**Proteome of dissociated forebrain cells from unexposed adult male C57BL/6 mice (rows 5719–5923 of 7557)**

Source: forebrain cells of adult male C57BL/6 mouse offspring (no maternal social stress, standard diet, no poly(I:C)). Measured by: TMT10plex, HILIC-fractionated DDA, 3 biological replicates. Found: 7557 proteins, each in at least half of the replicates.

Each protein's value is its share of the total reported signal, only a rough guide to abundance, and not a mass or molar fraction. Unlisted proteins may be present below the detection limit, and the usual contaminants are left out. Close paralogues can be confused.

Rmnd5a (E3 ubiquitin-protein ligase RMND5A): 13 ppm; Slc25a19 (Mitochondrial thiamine pyrophosphate carrier): 13 ppm; Znrd2 (Protein ZNRD2): 13 ppm; Vwa5b1 (von Willebrand factor A domain-containing protein 5B1): 13 ppm; Col12a1 (Collagen alpha-1(XII) chain): 13 ppm; Spice1 (Spindle and centriole-associated protein 1): 13 ppm; C1qtnf5 (Complement C1q tumor necrosis factor-related protein 5): 13 ppm; Actr5 (Actin-related protein 5): 13 ppm; Tesc (Calcineurin B homologous protein 3): 13 ppm; Bri3bp (BRI3-binding protein): 13 ppm; Ubl7 (Ubiquitin-like protein 7): 13 ppm; Ino80 (Chromatin-remodeling ATPase INO80): 13 ppm; Fam98c (Family with sequence similarity 98, member C): 13 ppm; Cfap54 (Cilia- and flagella-associated protein 54): 13 ppm; Sdcbp (Syntenin-1): 13 ppm; Dennd4a (DENN domain containing 4A): 13 ppm; Swi5 (DNA repair protein SWI5 homolog): 13 ppm; Pex13 (Peroxisomal membrane protein PEX13): 13 ppm; Tsc22d4 (TSC22 domain family protein 4): 13 ppm; Nubpl (Iron-sulfur cluster transfer protein NUBPL): 13 ppm.
S1pr1 (Sphingosine 1-phosphate receptor 1): 13 ppm; Polr1d (Polymerase (RNA) I polypeptide D): 13 ppm; Man1a2 (Mannosyl-oligosaccharide 1,2-alpha-mannosidase IB): 13 ppm; Daxx (Death domain-associated protein 6): 13 ppm; Snrpe (Small nuclear ribonucleoprotein E): 13 ppm; Tfb1m (Dimethyladenosine transferase 1, mitochondrial): 13 ppm; Ppp4r3b (Serine/threonine-protein phosphatase 4 regulatory subunit 3B): 13 ppm; Spef2 (Sperm flagellar 2): 13 ppm; Ift43 (Intraflagellar transport protein 43 homolog): 13 ppm; Ints11 (Integrator complex subunit 11): 13 ppm; Zftraf1 (Zinc finger TRAF-type-containing protein 1): 13 ppm; Cox6a1 (Cytochrome c oxidase subunit 6A1, mitochondrial): 13 ppm; Fam114a1 (Protein Noxp20): 13 ppm; Tsen34 (tRNA-splicing endonuclease subunit Sen34): 13 ppm; Senp1 (Sentrin-specific protease 1): 13 ppm; Rabepk (Rab9 effector protein with kelch motifs): 13 ppm; Pag1 (Phosphoprotein associated with glycosphingolipid-enriched microdomains 1): 13 ppm; Sigmar1 (Sigma non-opioid intracellular receptor 1): 13 ppm; Ppp4c (Serine/threonine-protein phosphatase 4 catalytic subunit): 13 ppm; Def6 (Differentially expressed in FDCP 6): 13 ppm.
Irak1 (Interleukin-1 receptor-associated kinase 1): 13 ppm; Adam9 (Disintegrin and metalloproteinase domain-containing protein 9): 13 ppm; Fdx2 (Ferredoxin-2, mitochondrial): 13 ppm; Tmed1 (Transmembrane emp24 domain-containing protein 1): 13 ppm; Aplp1 (Amyloid beta precursor like protein 1): 13 ppm; Slc30a6 (Zinc transporter 6): 13 ppm; Fga (Fibrinogen alpha chain): 13 ppm; Carnmt1 (Carnosine N-methyltransferase): 13 ppm; Trim36 (E3 ubiquitin-protein ligase Trim36): 13 ppm; Mtss1 (Protein MTSS 1): 13 ppm; Fv1 (Friend virus susceptibility protein 1): 13 ppm; Dzank1 (Double zinc ribbon and ankyrin repeat-containing protein 1): 13 ppm; Tgfbr2 (TGF-beta receptor type-2): 13 ppm; Ada (Adenosine deaminase): 13 ppm; Patl1 (Protein PAT1 homolog 1): 13 ppm; Cracr2b (EF-hand calcium-binding domain-containing protein 4A): 13 ppm; Pde4a (3',5'-cyclic-AMP phosphodiesterase 4A): 13 ppm; Rabac1 (Prenylated Rab acceptor protein 1): 13 ppm; Cxxc1 (CXXC-type zinc finger protein 1): 13 ppm; Cdip1 (Cell death-inducing p53-target protein 1): 13 ppm.
Get1 (Guided entry of tail-anchored proteins factor 1): 13 ppm; Q8VE95 (UPF0598 protein C8orf82 homolog): 13 ppm; Lrch1 (Leucine-rich repeat and calponin homology domain-containing protein 1): 13 ppm; Mid1ip1 (Mid1-interacting protein 1): 13 ppm; Usp30 (Ubiquitin carboxyl-terminal hydrolase 30): 13 ppm; Nmd3 (60S ribosomal export protein NMD3): 13 ppm; Mrpl23 (Large ribosomal subunit protein uL23m): 13 ppm; Rpl7l1 (Large ribosomal subunit protein uL30-like 1): 13 ppm; Thada (tRNA (32-2'-O)-methyltransferase regulator THADA): 13 ppm; Cd93 (Complement component C1q receptor): 13 ppm; Tbc1d23 (TBC1 domain family member 23): 13 ppm; Epn3 (Epsin-3): 13 ppm; Pdf (Peptide deformylase, mitochondrial): 13 ppm; Bcl7b (B-cell CLL/lymphoma 7 protein family member B): 13 ppm; Cln5 (Bis(monoacylglycero)phosphate synthase CLN5): 13 ppm; Tmem223 (Transmembrane protein 223): 13 ppm; Abhd5 (1-acylglycerol-3-phosphate O-acyltransferase ABHD5): 13 ppm; Abhd15 (Protein ABHD15): 13 ppm; Golga1 (Golgin subfamily A member 1): 13 ppm; Tmsb15l (Thymosin beta 15b like): 13 ppm.
Adcy4 (Adenylate cyclase type 4): 13 ppm; Abhd17a (Alpha/beta hydrolase domain-containing protein 17A): 13 ppm; Utp15 (U3 small nucleolar RNA-associated protein 15 homolog): 13 ppm; Tmem97 (Sigma intracellular receptor 2): 13 ppm; Cacnb1 (Voltage-dependent L-type calcium channel subunit beta-1): 13 ppm; Smg7 (Nonsense-mediated mRNA decay factor SMG7): 13 ppm; Hdac7 (Histone deacetylase 7): 13 ppm; Farp2 (FERM, ARHGEF and pleckstrin domain-containing protein 2): 13 ppm; Yeats4 (YEATS domain-containing protein 4): 13 ppm; Atf7ip (Activating transcription factor 7-interacting protein 1): 13 ppm; Susd2 (Sushi domain-containing protein 2): 13 ppm; Hdac10 (Polyamine deacetylase HDAC10): 13 ppm; Sdf2l1 (Stromal cell-derived factor 2-like protein 1): 12 ppm; Ccdc92 (Coiled-coil domain-containing protein 92): 12 ppm; Spata13 (Spermatogenesis-associated protein 13): 12 ppm; Polr3d (DNA-directed RNA polymerase III subunit RPC4): 12 ppm; Rictor (Rapamycin-insensitive companion of mTOR): 12 ppm; Sgf29 (SAGA-associated factor 29): 12 ppm; Cbx4 (E3 SUMO-protein ligase CBX4): 12 ppm; Sp2 (Transcription factor Sp2): 12 ppm.
Phf21a (PHD finger protein 21A): 12 ppm; Rnf181 (E3 ubiquitin-protein ligase RNF181): 12 ppm; Stum (Protein stum homolog): 12 ppm; Cracdl (Capping protein inhibiting regulator of actin like): 12 ppm; Rhoc (Rho-related GTP-binding protein RhoC): 12 ppm; Iqce (IQ domain-containing protein E): 12 ppm; Tmem59 (Transmembrane protein 59): 12 ppm; Bltp1 (Bridge-like lipid transfer protein family member 1): 12 ppm; Osbp2 (Oxysterol-binding protein 2): 12 ppm; Ofd1 (Centriole and centriolar satellite protein OFD1): 12 ppm; Mrpl44 (Large ribosomal subunit protein mL44): 12 ppm; Tusc2 (Tumor suppressor candidate 2): 12 ppm; Mgmt (Methylated-DNA--protein-cysteine methyltransferase): 12 ppm; Fam13c (Protein FAM13C): 12 ppm; Efhd1 (EF-hand domain-containing protein D1): 12 ppm; Ttl (Tubulin--tyrosine ligase): 12 ppm; Dgkb (Diacylglycerol kinase beta): 12 ppm; Rpap1 (RNA polymerase II-associated protein 1): 12 ppm; G6pc3 (Glucose-6-phosphatase 3): 12 ppm; Itgb3 (Integrin beta-3): 12 ppm.
Gspt2 (Eukaryotic peptide chain release factor GTP-binding subunit ERF3B): 12 ppm; Ints12 (Integrator complex subunit 12): 12 ppm; Ep300 (Histone acetyltransferase p300): 12 ppm; Slc13a3 (Na(+)/dicarboxylate cotransporter 3): 12 ppm; Ildr2 (Immunoglobulin-like domain-containing receptor 2): 12 ppm; Cfap263 (Cilia- and flagella-associated protein 263): 12 ppm; Mkln1 (Muskelin): 12 ppm; Clp1 (Polyribonucleotide 5'-hydroxyl-kinase Clp1): 12 ppm; Slc37a2 (Glucose-6-phosphate exchanger SLC37A2): 12 ppm; Cybb (NADPH oxidase 2): 12 ppm; Slc22a12 (Solute carrier family 22 member 12): 12 ppm; Pold3 (DNA polymerase delta subunit 3): 12 ppm; Kdm2a (Lysine-specific demethylase 2A): 12 ppm; Ift57 (Intraflagellar transport protein 57 homolog): 12 ppm; Custos (Protein CUSTOS): 12 ppm; Slc25a44 (Solute carrier family 25 member 44): 12 ppm; Vps37c (Vacuolar protein sorting-associated protein 37C): 12 ppm; Stk32c (Serine/threonine-protein kinase 32C): 12 ppm; Lcn2 (Neutrophil gelatinase-associated lipocalin): 12 ppm; Selenoh (Selenoprotein H): 12 ppm.
Col5a2 (Collagen alpha-2(V) chain): 12 ppm; Sh3pxd2a (SH3 and PX domain-containing protein 2A): 12 ppm; Otud6b (Deubiquitinase OTUD6B): 12 ppm; Pomt1 (Protein O-mannosyl-transferase 1): 12 ppm; Tm7sf2 (Delta(14)-sterol reductase TM7SF2): 12 ppm; Slc39a6 (Zinc transporter ZIP6): 12 ppm; Nol6 (Nucleolar protein 6): 12 ppm; Myrip (Rab effector MyRIP): 12 ppm; Acot8 (Acyl-coenzyme A thioesterase 8): 12 ppm; Wdr43 (WD repeat-containing protein 43): 12 ppm; Med16 (Mediator of RNA polymerase II transcription subunit 16): 12 ppm; Sec61a2 (Protein transport protein Sec61 subunit alpha isoform 2): 12 ppm; Kiz (Centrosomal protein kizuna): 12 ppm; Adgb (Androglobin): 12 ppm; Arhgap30 (Rho GTPase-activating protein 30): 12 ppm; Cfap45 (Cilia- and flagella-associated protein 45): 12 ppm; Zc3hc1 (Zinc finger C3HC-type protein 1): 12 ppm; Limd2 (LIM domain-containing protein 2): 12 ppm; Fxyd6 (FXYD domain-containing ion transport regulator 6): 12 ppm; Gsdme (Gasdermin-E): 12 ppm.
Ipo13 (Importin-13): 12 ppm; Gfm2 (Ribosome-releasing factor 2, mitochondrial): 12 ppm; Stmn4 (Stathmin-4): 12 ppm; Arnt (Aryl hydrocarbon receptor nuclear translocator): 12 ppm; Znf106 (Zinc finger protein 106): 12 ppm; Pdcl (Phosducin-like protein): 12 ppm; Stk11ip (Serine/threonine-protein kinase 11-interacting protein): 12 ppm; C2cd5 (C2 domain-containing protein 5): 12 ppm; Rpp14 (Hydroxyacyl-thioester dehydratase type 2): 12 ppm; Mrpl43 (Large ribosomal subunit protein mL43): 12 ppm; Pik3r2 (Phosphatidylinositol 3-kinase regulatory subunit beta): 12 ppm; Hmbox1 (Homeobox-containing protein 1): 12 ppm; Tsr2 (Pre-rRNA-processing protein TSR2 homolog): 12 ppm; Depdc5 (GATOR1 complex protein DEPDC5): 12 ppm; Ppan (Suppressor of SWI4 1 homolog): 12 ppm; Brd9 (Bromodomain-containing protein 9): 12 ppm; Slc9a8 (Sodium/hydrogen exchanger 8): 12 ppm; Prkar1b (cAMP-dependent protein kinase type I-beta regulatory subunit): 12 ppm; Znf598 (E3 ubiquitin-protein ligase ZNF598): 12 ppm; Rnaseh2b (Ribonuclease H2 subunit B): 12 ppm.
Slc22a23 (Solute carrier family 22 member 23): 12 ppm; Adam11 (Disintegrin and metalloproteinase domain-containing protein 11): 12 ppm; Mrpl20 (Large ribosomal subunit protein bL20m): 12 ppm; Copz2 (Coatomer subunit zeta-2): 12 ppm; Spred1 (Sprouty-related, EVH1 domain-containing protein 1): 12 ppm; Dipk1a (Divergent protein kinase domain 1A): 12 ppm; Zbtb41 (Zinc finger and BTB domain-containing protein 41): 12 ppm; Tmem278 (Transmembrane protein 278): 12 ppm; Kin (DNA/RNA-binding protein KIN17): 12 ppm; Rrm2b (Ribonucleoside-diphosphate reductase subunit M2 B): 12 ppm; Lpcat4 (Lysophospholipid acyltransferase LPCAT4): 12 ppm; Lrrc46 (Leucine-rich repeat-containing protein 46): 12 ppm; Scn1a (Sodium channel protein type 1 subunit alpha): 12 ppm; Dera (Deoxyribose-phosphate aldolase): 12 ppm; Ccnyl1 (Cyclin-Y-like protein 1): 12 ppm; Mettl3 (N(6)-adenosine-methyltransferase catalytic subunit METTL3): 12 ppm; Naalad2 (N-acetylated-alpha-linked acidic dipeptidase 2): 12 ppm; Upf3b (UPF3 regulator of nonsense transcripts homolog B (yeast)): 12 ppm; Capsl (Calcyphosin-like protein): 12 ppm; Pisd (Phosphatidylserine decarboxylase proenzyme, mitochondrial): 12 ppm.
Pnma8b (PNMA family member 8B): 12 ppm; Brd1 (Bromodomain-containing protein 1): 11 ppm; Gkap1 (G kinase-anchoring protein 1): 11 ppm; Jakmip3 (Janus kinase and microtubule-interacting protein 3): 11 ppm; Plat (Tissue-type plasminogen activator): 11 ppm.